== Protein content of albumin-depleted blood plasma from uninfected gilthead sea bream (Sparus aurata) ==

Blood was drawn from the caudal vein of juvenile gilthead sea bream kept in a tank with no exposure to the gill parasite Sparicotyle chrysophrii, a monogenean flatworm that feeds on blood at the gills. The plasma was treated with cold ethanol to precipitate proteins and leave much of the albumin in solution. The proteins were then measured by data-independent (SWATH) mass spectrometry against a sea bream sequence database.

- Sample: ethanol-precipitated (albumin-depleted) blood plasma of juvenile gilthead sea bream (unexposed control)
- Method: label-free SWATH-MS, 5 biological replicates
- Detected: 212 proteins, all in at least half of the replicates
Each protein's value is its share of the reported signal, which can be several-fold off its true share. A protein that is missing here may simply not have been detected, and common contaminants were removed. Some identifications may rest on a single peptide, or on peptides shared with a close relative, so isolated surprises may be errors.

Gene or accession	Protein	Abundance (ppm)
LOC115574674	Alpha-1-antitrypsin homolog	190000
XP_030252644.1	alpha-2-macroglobulin-like	140000
LOC115567819	Apolipoprotein A-II	66000
LOC115596837	Hyaluronan-binding protein 2-like	49000
LOC115582874	Complement C3-like	40000
fgg	Fibrinogen gamma chain	32000
XP_030277075.1	inter-alpha-trypsin inhibitor heavy chain H3-like	31000
XP_030251883.1	alpha-2-macroglobulin-P-like	30000
fgb	Fibrinogen beta chain	29000
XP_030274941.1	complement C3-like	21000
c9	Complement component C9	20000
XP_030260679.1	alpha-2-macroglobulin-P-like	20000
f2	Prothrombin	19000
LOC115587478	Hemopexin	15000
c5	Complement C5	13000
LOC115583983	Inter-alpha-trypsin inhibitor heavy chain H3-like	11000
XP_030270054.1	fibronectin-like isoform X3	11000
LOC115570704	Pentaxin	10000
XP_030282678.1	complement C3-like	10000
kng1	Kininogen 1	10000
LOC115566838	Pentaxin	9900
XP_030250487.1	uncharacterized protein LOC115567781	8500
LOC115567220	Complement C1r subcomponent-like	8500
LOC115569121	Alpha-2-macroglobulin-like	7800
LOC115577672	Saxitoxin and tetrodotoxin-binding protein 1-like	7200
XP_030274930.1	complement C3-like	6900
LOC115571884	Alpha-2-HS-glycoprotein 2	6300
XP_030288051.1	uncharacterized protein LOC115590783	6000
agt	Angiotensin 1-10	5600
itih2	Inter-alpha-trypsin inhibitor heavy chain 2	5300
XP_030263062.1	collagenase 3-like	5200
serping1	Serpin family G member 1	5100
cp	Ceruloplasmin	5000
fga	Fibrinopeptide A	4900
serpind1	Serpin family D member 1	4900
XP_030262087.1	slit homolog 1 protein-like	4200
XP_030250699.1	complement C4-like	4100
XP_030265395.1	complement C3-like	3800
XP_030258204.1	complement factor H-like	3600
proc	Protein C, inactivator of coagulation factors Va and VIIIa	3600
LOC115594313	Christmas factor	3300
XP_030273505.1	complement component C7-like	3200
LOC115593503	Alpha-2-antiplasmin-like	3200
LOC115576215	Alpha-1 globin	3100
IGFALS	Insulin like growth factor binding protein acid labile subunit	3100
A0A671USN8	Ig-like domain-containing protein	2900
LOC115589961	Complement factor I-like	2900
c8b	Complement component 8 subunit beta	2700
XP_030289371.1	complement C3-like	2700
LOC115594248	Complement factor B-like	2700
Q19LH2	Alpha-2 globin	2600
LOC115571344	Hyaluronan binding protein 2	2600
LOC115576209	Hemoglobin subunit beta-like	2500
A0A671VP38	Sushi domain-containing protein	2500
LOC115566727	Apolipoprotein A-IV-like	2500
LOC115581110	Serpin A3-5-like	2500
XP_030288984.1	proteoglycan 4-like isoform X2	2100
cetp	Cholesteryl ester transfer protein	2100
LOC115597359	Apolipoprotein B-100-like	2000
C8A	Complement C8 alpha chain	1900
A0A671VTX1	SERPIN domain-containing protein	1900
f5	Coagulation factor V	1900
XP_030265396.1	complement C3-like isoform X1	1800
XP_030268700.1	uncharacterized protein LOC115579335	1800
A0A671U2A2	Apolipoprotein M	1600
XP_030274953.1	complement C3-like	1600
XP_030262179.1	apolipoprotein B-100-like	1400
APOH	Apolipoprotein H	1300
LOC115596309	Cystatin-C-like	1300
XP_030288065.1	uncharacterized protein LOC115590787	1200
LOC115580777	Uncharacterized LOC115580777	1100
LOC115579789	Haptoglobin-like	1100
LOC115582735	Basement membrane-specific heparan sulfate proteoglycan core protein-like	1000
LOC115567609	Apolipoprotein C-I-like	910
XP_030254503.1	complement component C8 gamma chain	870
XP_030267121.1	coagulation factor XI-like	860
mst1	Macrophage stimulating 1	860
XP_030275477.1	uncharacterized protein LOC115583141	830
XP_030268673.1	biotinidase-like isoform X2	810
A0A671USE1	Ig-like domain-containing protein	790
LOC115580676	Carboxylic ester hydrolase	670
LOC115581582	Uncharacterized LOC115581582	600
LOC115566066	Complement factor B-like	580
A0A671TLM2	Ig-like domain-containing protein	570
LOC115567608	Apolipoprotein Eb	570
LOC115573568	Alpha-1-antiproteinase-like	550
LOC115577661	Uncharacterized LOC115577661	540
pltp	Phospholipid transfer protein	530
rbp4	Retinol binding protein 4	490
ABR13244.1	immunoglobulin light chain, partial	480
GPX4a	Glutathione peroxidase	470
LOC115587307	Carboxylic ester hydrolase	460
enpp2l	Ectonucleotide pyrophosphatase/phosphodiesterase 2	460
XP_030260226.1	40S ribosomal protein S12 isoform X1	460
LOC115589963	Platelet glycoprotein Ib alpha chain-like	460
XP_030289707.1	complement factor H-like	440
XP_030274915.1	complement C3-like isoform X1	430
XP_030293904.1	histone H3-like	420
A0A671WM89	Uncharacterized protein	420
LOC115593559	Vitronectin-like	390
XP_030249842.1	integrin beta-1-like	390
serpinf2	Serpin family F member 2	390
XP_030263377.1	immunoglobulin lambda-1 light chain-like isoform X7	390
LOC115589032	Calcium/calmodulin-dependent protein kinase	380
qsox1	Sulfhydryl oxidase	370
LOC115570267	Folate gamma-glutamyl hydrolase	370
LOC115570218	Lipocalin-like	370
LOC115579574	CD59 glycoprotein-like	360
XP_030249737.1	uncharacterized protein LOC115567382	360
LOC115566756	Apolipoprotein A-I-like	350
apoc2	Apolipoprotein C-II	340
LOC115578371	Apolipoprotein A-I-like	320
LOC115578729	Thiopurine S-methyltransferase	320
SUSD2	Sushi domain-containing protein 2-like	300
XP_030277538.1	rhamnose-binding lectin-like	270
F7	Coagulation factor VII	270
A0A671WTL4	Ig-like domain-containing protein	270
haao	3-hydroxyanthranilate 3,4-dioxygenase	260
XP_030247801.1	apolipoprotein A-I	260
lcat	Lecithin-cholesterol acyltransferase	250
LOC115568131	C-type lectin domain family 4 member D-like	230
ptgdsa	Prostaglandin D2 synthase a	220
LOC115585717	Acidic mammalian chitinase-like	190
LOC115581291	Uncharacterized LOC115581291	180
adamts13	ADAM metallopeptidase with thrombospondin type 1 motif 13	180
LOC115566795	Apolipoprotein M	180
LOC115581314	Phospholipase A2	170
LOC115575627	Coagulation factor X-like	160
LOC115587152	Fibulin-1	160
LOC115583286	Complement C1q subcomponent subunit C-like	150
LOC115570913	Fructose-bisphosphate aldolase	140
lgals3bp.1	Galectin 3 binding protein, tandem duplicate 2	140
LOC115566394	Complement factor D-like	140
LOC115573414	Transferrin receptor protein 1	130
XP_030266706.1	heavy metal-binding protein HIP-like	130
A0A671Y2Q7	Chemerin	130
A0A671V901	Ig-like domain-containing protein	120
LOC115584381	C4b-binding protein alpha chain-like	120
D0VB93	Estrogen-regulated protein	120
XP_030289489.1	slit homolog 1 protein-like	110
c22h6orf58	Protein LEG1 homolog	110
ACTB	Actin beta	110
LOC115579419	Sperm acrosome membrane-associated protein 4-like	100
XP_030262935.1	immunoglobulin alpha-2 heavy chain-like	91
gapdh	Glyceraldehyde-3-phosphate dehydrogenase	91
ABR13243.1	immunoglobulin light chain, partial	88
A0A671U2D9	Apolipoprotein M	84
XP_030262870.1	immunoglobulin alpha-2 heavy chain-like	83
LOC115595921	Cytosolic phospholipase A2 gamma-like	82
LOC115596476	2,3-bisphosphoglycerate 3-phosphatase	81
LOC115589122	Galactose-specific lectin nattectin-like	80
A0A671TJF1	Ig-like domain-containing protein	77
A0A671THR4	Ig-like domain-containing protein	77
LOC115593155	Protein AMBP-like	76
XP_030263378.1	immunoglobulin lambda-1 light chain-like isoform X8	76
A0A671YCG6	LRAT domain-containing protein	75
XP_030264402.1	intercellular adhesion molecule 5	74
XP_030268712.1	C-type mannose receptor 2-like	73
cdkl1	Cyclin dependent kinase like 1	71
A0A671TIT9	Ig-like domain-containing protein	70
LOC115570094	Cystatin-A1-like	67
XP_030282106.1	liver carboxylesterase 2-like	66
TPI1	Triosephosphate isomerase	65
A0A671WQI3	Ig-like domain-containing protein	64
A0A671UVA1	Ig-like domain-containing protein	63
shbg	Sex hormone binding globulin	62
LOC115575326	Heme-binding protein 2-like	61
LOC115589124	Ladderlectin-like	60
XP_030254242.1	cystatin-A1-like isoform X1	59
LOC115570751	Hemoglobin subunit beta-1-like	55
XP_030265547.1	uncharacterized protein LOC115576963	54
XP_030280924.1	von Willebrand factor	53
EIF3J	Eukaryotic translation initiation factor 3 subunit J	52
XP_030262944.1	immunoglobulin lambda-1 light chain-like isoform X2	46
A0A671TK22	Ig-like domain-containing protein	42
LOC115592234	Purpurin-like	41
A0A671TQD7	Zgc:153704	37
A0A671Z3X6	Ig-like domain-containing protein	36
LOC115590905	Alpha-2-HS-glycoprotein-like	35
A0A671WKW4	Ig-like domain-containing protein	34
A0A671X759	Ig-like domain-containing protein	34
LOC115593154	Alpha-1-microglobulin	30
c6	Complement C6	30
LOC115589503	Coagulation factor XIII A chain-like	30
XP_030253936.1	melanoma receptor tyrosine-protein kinase-like isoform X2	29
A0A671WWV1	Ig-like domain-containing protein	28
A0A671WN13	Ig-like domain-containing protein	27
LOC115567119	UPAR/Ly6 domain-containing protein	25
LOC115592636	Peptidyl-prolyl cis-trans isomerase	25
A0A671THS7	Ig-like domain-containing protein	24
XP_030289806.1	fetuin-B-like isoform X1	23
LOC115575455	Supervillin-like	21
ly97.3	CD59 glycoprotein-like	20
LOC115576426	Pentaxin	20
lum	Lumican	19
A0A671TKD6	Ig-like domain-containing protein	19
Q71S43	Trypsin	19
LOC115577334	Carboxypeptidase B2-like	18
LOC115591718	Fetuin B	16
clu	Clusterin	14
A0A671WNN2	C1q domain-containing protein	13
A0A671U3F0	Ig-like domain-containing protein	12
LOC115567639	Pentaxin	12
ppp1r37	Protein phosphatase 1 regulatory subunit 37	9.7
LOC115582171	Beta-microseminoprotein	9.6
A0A671WRU3	Ig-like domain-containing protein	9.4
LOC115571291	DnaJ homolog subfamily C member 7-like	8.9
A0A671YI84	DUF4585 domain-containing protein	8.2
si:ch1073-126c3.2	Si:ch1073-126c3.2	7.9
LOC115570670	Embryonic alpha 1 globin	7
AFN20639.4	immunoglobulin M heavy chain secreted form	6
LOC115567221	Complement component 1, s subcomponent	1.5

Protease inhibitors lead the list: an alpha-1-antitrypsin homolog and alpha-2-macroglobulin-like proteins, followed by apolipoprotein A-II, complement C3 forms and the fibrinogen chains. Many complement (C5, C9, factor H) and coagulation components (prothrombin, factor V, protein C) are also present, as expected for plasma. Because most albumin was removed, the relative amounts differ from those of whole plasma.